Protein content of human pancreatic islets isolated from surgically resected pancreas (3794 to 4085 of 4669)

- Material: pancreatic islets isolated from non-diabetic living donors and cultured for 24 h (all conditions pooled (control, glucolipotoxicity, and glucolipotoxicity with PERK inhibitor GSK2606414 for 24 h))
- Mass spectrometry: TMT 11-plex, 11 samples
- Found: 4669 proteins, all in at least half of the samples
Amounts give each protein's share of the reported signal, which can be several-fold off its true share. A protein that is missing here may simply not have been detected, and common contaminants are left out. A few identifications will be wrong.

- GNAQ Guanine nucleotide-binding protein G(q) subunit alpha; 20 ppm
- RFC3 Replication factor C subunit 3; 20 ppm
- SETD7 Histone-lysine N-methyltransferase SETD7; 20 ppm
- CRK Adapter molecule crk; 20 ppm
- ALG11 GDP-Man:Man(3)GlcNAc(2)-PP-Dol alpha-1,2-mannosyltransferase; 20 ppm
- ZNF706 Zinc finger protein 706; 20 ppm
- ATP11B Phospholipid-transporting ATPase IF; 20 ppm
- NFU1 NFU1 iron-sulfur cluster scaffold homolog, mitochondrial; 20 ppm
- RAB8B Ras-related protein Rab-8B; 20 ppm
- RABEP1 Rab GTPase-binding effector protein 1; 20 ppm
- SNF8 Vacuolar-sorting protein SNF8; 20 ppm
- PPIL3 Peptidyl-prolyl cis-trans isomerase; 20 ppm
- POLDIP2 Polymerase delta-interacting protein 2; 20 ppm
- TNPO3 Transportin-3; 20 ppm
- MCMBP Mini-chromosome maintenance complex-binding protein; 20 ppm
- OCRL Inositol polyphosphate 5-phosphatase OCRL; 20 ppm
- MARCHF5 E3 ubiquitin-protein ligase MARCHF5; 20 ppm
- GSTM4 Glutathione S-transferase Mu 4; 20 ppm
- EP300 Histone acetyltransferase p300; 20 ppm
- ACSL5 Long-chain-fatty-acid--CoA ligase; 20 ppm
- RNF13 E3 ubiquitin-protein ligase RNF13; 20 ppm
- ADAMTS1 A disintegrin and metalloproteinase with thrombospondin motifs 1; 20 ppm
- THUMPD3 tRNA (guanine(6)-N(2))-methyltransferase THUMP3; 20 ppm
- PITPNC1 Cytoplasmic phosphatidylinositol transfer protein 1; 20 ppm
- A0A6Q8PHG4 Tripartite motif-containing protein 2; 20 ppm
- CD276 CD276 antigen; 20 ppm
- TRIP6 Thyroid receptor-interacting protein 6; 20 ppm
- UBE2F NEDD8-conjugating enzyme UBE2F; 20 ppm
- PPP4C Serine/threonine-protein phosphatase 4 catalytic subunit; 20 ppm
- SP1 Transcription factor Sp1; 20 ppm
- GATAD2A Transcriptional repressor p66-alpha; 20 ppm
- PROM2 Prominin-2; 20 ppm
- CLEC16A Protein CLEC16A; 20 ppm
- MEMO1 Protein MEMO1; 19 ppm
- TNS2 Tensin-2; 19 ppm
- TJAP1 Tight junction-associated protein 1; 19 ppm
- LDHD Probable D-lactate dehydrogenase, mitochondrial; 19 ppm
- PON2 Paraoxonase; 19 ppm
- FUT8 Alpha-(1,6)-fucosyltransferase; 19 ppm
- KIF1C Kinesin-like protein KIF1C; 19 ppm
- THTPA Thiamine-triphosphatase; 19 ppm
- VPS33A Vacuolar protein sorting-associated protein 33A; 19 ppm
- PSMG1 Proteasome assembly chaperone 1; 19 ppm
- CAMSAP3 Calmodulin-regulated spectrin-associated protein 3; 19 ppm
- SPART Spartin; 19 ppm
- BECN1 Beclin-1; 19 ppm
- IKBIP Inhibitor of nuclear factor kappa-B kinase-interacting protein; 19 ppm
- DGAT1 Diacylglycerol O-acyltransferase 1; 19 ppm
- TRAPPC1 Trafficking protein particle complex subunit 1; 19 ppm
- NELFA Negative elongation factor complex member A; 19 ppm
- PEAK1 Inactive tyrosine-protein kinase PEAK1; 19 ppm
- FARS2 Phenylalanine--tRNA ligase, mitochondrial; 19 ppm
- DDX28 Probable ATP-dependent RNA helicase DDX28; 19 ppm
- SCPEP1 Retinoid-inducible serine carboxypeptidase; 19 ppm
- ALDOC Fructose-bisphosphate aldolase C; 19 ppm
- ACY3 N-acyl-aromatic-L-amino acid amidohydrolase (carboxylate-forming); 19 ppm
- SORBS1 Sorbin and SH3 domain-containing protein 1; 19 ppm
- PARL Presenilin-associated rhomboid-like protein, mitochondrial; 19 ppm
- PRKD1 Serine/threonine-protein kinase; 19 ppm
- MINK1 Misshapen-like kinase 1; 19 ppm
- CBLL1 RING-type E3 ubiquitin transferase; 19 ppm
- BAG5 BAG family molecular chaperone regulator 5; 19 ppm
- NME7 Nucleoside diphosphate kinase homolog 7; 19 ppm
- SNRPF Small nuclear ribonucleoprotein F; 19 ppm
- SARG Specifically androgen-regulated gene protein; 19 ppm
- RTN4IP1 NAD(P)H oxidoreductase RTN4IP1, mitochondrial; 18 ppm
- EXD2 Exonuclease 3'-5' domain-containing protein 2; 18 ppm
- MGAT5 Alpha-1,6-mannosylglycoprotein 6-beta-N-acetylglucosaminyltransferase A; 18 ppm
- ERN1 Serine/threonine-protein kinase/endoribonuclease IRE1; 18 ppm
- YBX3 Y-box-binding protein 3; 18 ppm
- IRF2BP2 Interferon regulatory factor 2-binding protein 2; 18 ppm
- VIPAS39 Spermatogenesis-defective protein 39 homolog; 18 ppm
- PNKD PNKD metallo-beta-lactamase domain containing; 18 ppm
- CCDC126 Coiled-coil domain-containing protein 126; 18 ppm
- PRPF39 Pre-mRNA-processing factor 39; 18 ppm
- DAPK1 Death-associated protein kinase 1; 18 ppm
- PNO1 RNA-binding protein PNO1; 18 ppm
- INTS2 Integrator complex subunit 2; 18 ppm
- HMG20A High mobility group protein 20A; 18 ppm
- GLIPR2 Golgi-associated plant pathogenesis-related protein 1; 18 ppm
- KHNYN Protein KHNYN; 18 ppm
- CTCF Transcriptional repressor CTCF; 18 ppm
- BPGM Bisphosphoglycerate mutase; 18 ppm
- MET Hepatocyte growth factor receptor; 18 ppm
- AGAP3 Arf-GAP with GTPase, ANK repeat and PH domain-containing protein 3; 18 ppm
- C1orf198 Uncharacterized protein C1orf198; 18 ppm
- IFT140 Intraflagellar transport protein 140 homolog; 18 ppm
- OXSM 3-oxoacyl-[acyl-carrier-protein] synthase, mitochondrial; 18 ppm
- ORC3 Origin recognition complex subunit 3; 18 ppm
- EEF1A2 Elongation factor 1-alpha; 18 ppm
- CXCL17 C-X-C motif chemokine 17; 18 ppm
- RELCH RAB11 binding and LisH domain, coiled-coil and HEAT repeat containing; 18 ppm
- VPS26B Vacuolar protein sorting-associated protein 26B; 18 ppm
- TRIM32 E3 ubiquitin-protein ligase TRIM32; 18 ppm
- CDK5 Cyclin-dependent kinase 5; 18 ppm
- COBLL1 Cordon-bleu WH2 repeat protein like 1; 18 ppm
- PSMB9 Proteasome subunit beta type-9; 18 ppm
- SH3BGRL2 SH3 domain-binding glutamic acid-rich-like protein 2; 18 ppm
- COX20 Cytochrome c oxidase assembly protein COX20, mitochondrial; 18 ppm
- IGSF8 Immunoglobulin superfamily member 8; 18 ppm
- ENG Endoglin; 18 ppm
- DNAJB4 DnaJ homolog subfamily B member 4; 18 ppm
- SYTL4 Synaptotagmin-like protein 4; 18 ppm
- VPS41 Vacuolar protein sorting-associated protein 41 homolog; 18 ppm
- PRKRIP1 PRKR-interacting protein 1; 18 ppm
- TFCP2 Alpha-globin transcription factor CP2; 18 ppm
- GFOD2 Glucose-fructose oxidoreductase domain-containing protein 2; 18 ppm
- ANKRD28 Serine/threonine-protein phosphatase 6 regulatory ankyrin repeat subunit A; 18 ppm
- TBC1D8 TBC1 domain family member 8; 18 ppm
- NFIX Nuclear factor 1; 18 ppm
- NUBP1 Cytosolic Fe-S cluster assembly factor NUBP1; 18 ppm
- MEAF6 Chromatin modification-related protein MEAF6; 18 ppm
- H7BYZ3 EF-hand domain-containing protein; 18 ppm
- FBXL20 F-box and leucine rich repeat protein 20; 18 ppm
- TRMT2A tRNA (uracil(54)-C(5))-methyltransferase; 18 ppm
- SH3PXD2B SH3 and PX domain-containing protein 2B; 18 ppm
- INTS3 Integrator complex subunit 3; 18 ppm
- TTC4 Tetratricopeptide repeat protein 4; 18 ppm
- PTPMT1 Phosphatidylglycerophosphatase and protein-tyrosine phosphatase 1; 18 ppm
- USP3 Ubiquitin carboxyl-terminal hydrolase 3; 18 ppm
- NCBP2 Nuclear cap-binding protein subunit 2; 17 ppm
- CAPN7 Calpain-7; 17 ppm
- ARSB Arylsulfatase B; 17 ppm
- PDP1 [Pyruvate dehydrogenase [acetyl-transferring]]-phosphatase 1, mitochondrial; 17 ppm
- DIDO1 Death-inducer obliterator 1; 17 ppm
- SYNM Synemin; 17 ppm
- RTF2 Replication termination factor 2; 17 ppm
- RRP1B Ribosomal RNA processing protein 1 homolog B; 17 ppm
- CCN2 CCN family member 2; 17 ppm
- COPS8 COP9 signalosome complex subunit 8; 17 ppm
- SETMAR Histone-lysine N-methyltransferase SETMAR; 17 ppm
- STEAP4 Metalloreductase STEAP4; 17 ppm
- ECE1 Endothelin converting enzyme 1; 17 ppm
- NR2F6 Nuclear receptor subfamily 2 group F member 6; 17 ppm
- TPD52L1 TPD52 like 1; 17 ppm
- CHMP1B Charged multivesicular body protein 1b; 17 ppm
- PRSS23 Serine protease 23; 17 ppm
- DNMBP Dynamin-binding protein; 17 ppm
- TMED6 Transmembrane emp24 domain-containing protein 6; 17 ppm
- GAPVD1 GTPase-activating protein and VPS9 domain-containing protein 1; 17 ppm
- RAB4A Ras-related protein Rab-4A; 17 ppm
- TRABD TraB domain containing; 17 ppm
- NOSIP Nitric oxide synthase-interacting protein; 17 ppm
- POLR2I DNA-directed RNA polymerase II subunit RPB9; 17 ppm
- MMP15 Matrix metalloproteinase-15; 17 ppm
- PRKACB cAMP-dependent protein kinase catalytic subunit beta; 17 ppm
- TOR4A Torsin-4A; 17 ppm
- CCZ1B Vacuolar fusion protein CCZ1 homolog B; 17 ppm
- MED16 Mediator of RNA polymerase II transcription subunit 16; 17 ppm
- LZTR1 Leucine-zipper-like transcriptional regulator 1; 17 ppm
- ZMYND8 MYND-type zinc finger-containing chromatin reader ZMYND8; 17 ppm
- IFIT2 Interferon-induced protein with tetratricopeptide repeats 2; 17 ppm
- VAMP7 Vesicle-associated membrane protein 7; 17 ppm
- NPC1 NPC intracellular cholesterol transporter 1; 17 ppm
- ZCCHC17 Zinc finger CCHC-type containing 17; 17 ppm
- PANK2 Pantothenate kinase 2, mitochondrial; 17 ppm
- RAP1GAP2 RAP1 GTPase activating protein 2; 17 ppm
- ZCCHC8 Zinc finger CCHC domain-containing protein 8; 17 ppm
- RELB Transcription factor RelB; 17 ppm
- SLC29A1 Equilibrative nucleoside transporter 1; 17 ppm
- OMA1 Metalloendopeptidase OMA1, mitochondrial; 17 ppm
- CHMP5 Charged multivesicular body protein 5; 17 ppm
- PIP4K2A Phosphatidylinositol 5-phosphate 4-kinase type-2 alpha; 17 ppm
- PHF2 Lysine-specific demethylase PHF2; 17 ppm
- CDV3 Protein CDV3 homolog; 17 ppm
- C11orf98 Uncharacterized protein C11orf98; 17 ppm
- ENPP4 Bis(5'-adenosyl)-triphosphatase ENPP4; 17 ppm
- PYM1 Partner of Y14 and mago; 17 ppm
- BIRC6 Dual E2 ubiquitin-conjugating enzyme/E3 ubiquitin-protein ligase BIRC6; 17 ppm
- EPS8 Epidermal growth factor receptor pathway substrate 8; 17 ppm
- WDR74 WD repeat-containing protein 74; 17 ppm
- ITPR1 Inositol 1,4,5-trisphosphate-gated calcium channel ITPR1; 17 ppm
- ARMCX1 Armadillo repeat-containing X-linked protein 1; 16 ppm
- PICK1 PRKCA-binding protein; 16 ppm
- TSPAN13 Tetraspanin-13; 16 ppm
- CD40 Tumor necrosis factor receptor superfamily member 5; 16 ppm
- GID8 Glucose-induced degradation protein 8 homolog; 16 ppm
- NCBP3 Nuclear cap-binding protein subunit 3; 16 ppm
- SEPSECS O-phosphoseryl-tRNA(Sec) selenium transferase; 16 ppm
- NAGLU Alpha-N-acetylglucosaminidase; 16 ppm
- ZNFX1 NFX1-type zinc finger-containing protein 1; 16 ppm
- ADPRS ADP-ribosylhydrolase ARH3; 16 ppm
- GALC Galactocerebrosidase; 16 ppm
- APOBEC3B DNA dC->dU-editing enzyme APOBEC-3B; 16 ppm
- SOS1 Son of sevenless homolog 1; 16 ppm
- POGZ Pogo transposable element derived with ZNF domain; 16 ppm
- TFIP11 Tuftelin-interacting protein 11; 16 ppm
- CHMP4C Charged multivesicular body protein 4c; 16 ppm
- METTL17 Ribosome assembly protein METTL17, mitochondrial; 16 ppm
- IFI16 Gamma-interferon-inducible protein 16; 16 ppm
- NADSYN1 Glutamine-dependent NAD(+) synthetase; 16 ppm
- GBP1 Guanylate-binding protein 1; 16 ppm
- NMT2 Glycylpeptide N-tetradecanoyltransferase 2; 16 ppm
- TRADD Tumor necrosis factor receptor type 1-associated DEATH domain protein; 16 ppm
- CNPY4 Protein canopy homolog 4; 16 ppm
- ANKHD1 Ankyrin repeat and KH domain-containing protein 1; 16 ppm
- DHX35 Probable ATP-dependent RNA helicase DHX35; 16 ppm
- CYTH1 Cytohesin-1; 16 ppm
- PTPN1 Tyrosine-protein phosphatase non-receptor type 1; 16 ppm
- WDR5 WD repeat-containing protein 5; 16 ppm
- FEN1 Flap endonuclease 1; 16 ppm
- WIPF2 WAS/WASL-interacting protein family member 2; 16 ppm
- BRAT1 Integrator complex assembly factor BRAT1; 16 ppm
- MISP Mitotic interactor and substrate of PLK1; 16 ppm
- SMARCA4 SMARCA4 isoform 2; 16 ppm
- ARL8A ADP-ribosylation factor-like protein 8A; 16 ppm
- PLCG2 1-phosphatidylinositol 4,5-bisphosphate phosphodiesterase gamma-2; 16 ppm
- SIPA1L3 Signal-induced proliferation-associated 1-like protein 3; 16 ppm
- FKBP10 Peptidyl-prolyl cis-trans isomerase FKBP10; 16 ppm
- INTS4 Integrator complex subunit 4; 16 ppm
- FXR2 RNA-binding protein FXR2; 16 ppm
- CIAO3 Cytosolic iron-sulfur assembly component 3; 16 ppm
- PSMF1 Proteasome inhibitor PI31 subunit; 16 ppm
- PARG Poly(ADP-ribose) glycohydrolase; 16 ppm
- ZMIZ1 Zinc finger MIZ domain-containing protein 1; 16 ppm
- SLC9A7 Sodium/hydrogen exchanger; 15 ppm
- YLPM1 YLP motif-containing protein 1; 15 ppm
- STEAP3 Metalloreductase STEAP3; 15 ppm
- MORF4L2 Mortality factor 4-like protein 2; 15 ppm
- VWA5B2 von Willebrand factor A domain-containing protein 5B2; 15 ppm
- OSBPL5 Oxysterol-binding protein-related protein 5; 15 ppm
- FNBP4 Formin-binding protein 4; 15 ppm
- ARHGEF37 Rho guanine nucleotide exchange factor 37; 15 ppm
- SMAD3 Mothers against decapentaplegic homolog 3; 15 ppm
- UTP6 U3 small nucleolar RNA-associated protein 6 homolog; 15 ppm
- RAB30 Ras-related protein Rab-30; 15 ppm
- BABAM2 BRISC and BRCA1-A complex member 2; 15 ppm
- CEP350 Centrosome-associated protein 350; 15 ppm
- DCAF5 DDB1- and CUL4-associated factor 5; 15 ppm
- SETD1A Histone-lysine N-methyltransferase SETD1A; 15 ppm
- HRAS GTPase HRas; 15 ppm
- NOL7 U3 small nucleolar RNA-associated protein NOL7; 15 ppm
- MYH1 Myosin-1; 15 ppm
- SARM1 NAD(+) hydrolase SARM1; 15 ppm
- CWC15 Spliceosome-associated protein CWC15 homolog; 15 ppm
- GDPGP1 GDP-D-glucose phosphorylase 1; 15 ppm
- LENG8 Leukocyte receptor cluster member 8; 15 ppm
- UBQLN4 Ubiquilin-4; 15 ppm
- H2AC21 Histone H2A type 2-B; 15 ppm
- ATE1 Arginyl-tRNA--protein transferase 1; 15 ppm
- SGTA Small glutamine-rich tetratricopeptide repeat-containing protein alpha; 15 ppm
- UBR2 E3 ubiquitin-protein ligase UBR2; 15 ppm
- MSI2 Musashi RNA binding protein 2; 15 ppm
- HACD2 Very-long-chain (3R)-3-hydroxyacyl-CoA dehydratase 2; 15 ppm
- LYN Tyrosine-protein kinase Lyn; 15 ppm
- ARF6 ADP-ribosylation factor 6; 15 ppm
- PIK3R4 Phosphoinositide 3-kinase regulatory subunit 4; 15 ppm
- SNX30 Sorting nexin-30; 15 ppm
- DIMT1 Dimethyladenosine transferase; 15 ppm
- PPIL4 Peptidyl-prolyl cis-trans isomerase-like 4; 15 ppm
- MPHOSPH10 U3 small nucleolar ribonucleoprotein protein MPP10; 15 ppm
- USP4 Ubiquitin carboxyl-terminal hydrolase 4; 15 ppm
- BCL2L13 BCL2 like 13; 15 ppm
- MRPL53 Large ribosomal subunit protein mL53; 15 ppm
- WDR48 WD repeat-containing protein 48; 15 ppm
- ZNF330 Zinc finger protein 330; 15 ppm
- ZC3H4 Zinc finger CCCH domain-containing protein 4; 15 ppm
- FUT1 Galactoside alpha-(1,2)-fucosyltransferase 1; 15 ppm
- LANCL2 LanC-like protein 2; 15 ppm
- URI1 Unconventional prefoldin RPB5 interactor 1; 15 ppm
- CC2D1B Coiled-coil and C2 domain-containing protein 1B; 15 ppm
- RTF1 RNA polymerase-associated protein RTF1 homolog; 15 ppm
- AKAP8 A-kinase anchor protein 8; 15 ppm
- PRKCI Protein kinase C iota type; 15 ppm
- MIER1 Mesoderm induction early response protein 1; 15 ppm
- EXOSC8 Exosome complex component RRP43; 15 ppm
- BPHL Serine hydrolase BPHL; 15 ppm
- BOD1L1 Biorientation of chromosomes in cell division 1 like 1; 15 ppm
- RAB29 Ras-related protein Rab-7L1; 15 ppm
- HSCB Iron-sulfur cluster co-chaperone protein HscB; 15 ppm
- CD2BP2 CD2 antigen cytoplasmic tail-binding protein 2; 15 ppm
- TRAPPC13 Trafficking protein particle complex subunit 13; 15 ppm
- HACL1 2-hydroxyacyl-CoA lyase 1; 15 ppm
- RMDN1 Regulator of microtubule dynamics protein 1; 15 ppm
- MAD2L1 Mitotic spindle assembly checkpoint protein MAD2A; 15 ppm
- KPNA2 Importin subunit alpha; 15 ppm
- ABCD1 ATP-binding cassette sub-family D member 1; 15 ppm
- TTC9 Tetratricopeptide repeat protein 9A; 15 ppm
- FAM120C Constitutive coactivator of PPAR-gamma-like protein 2; 14 ppm
- ARMC8 Armadillo repeat-containing protein 8; 14 ppm
- AHCTF1 Protein ELYS; 14 ppm
- BPTF Nucleosome-remodeling factor subunit BPTF; 14 ppm
- MON1B Vacuolar fusion protein MON1 homolog B; 14 ppm
- DDHD2 Triacylglycerol hydrolase DDHD2; 14 ppm
- NKRF NFKB repressing factor; 14 ppm
- PFKFB3 6-phosphofructo-2-kinase/fructose-2,6-biphosphatase 3; 14 ppm
- ALKBH5 RNA demethylase ALKBH5; 14 ppm
- CRYZL1 Quinone oxidoreductase-like protein 1; 14 ppm
- CLIC2 Chloride intracellular channel protein 2; 14 ppm
- FGL1 Fibrinogen-like protein 1; 14 ppm
- GCAT 2-amino-3-ketobutyrate coenzyme A ligase, mitochondrial; 14 ppm
- RAF1 RAF proto-oncogene serine/threonine-protein kinase; 14 ppm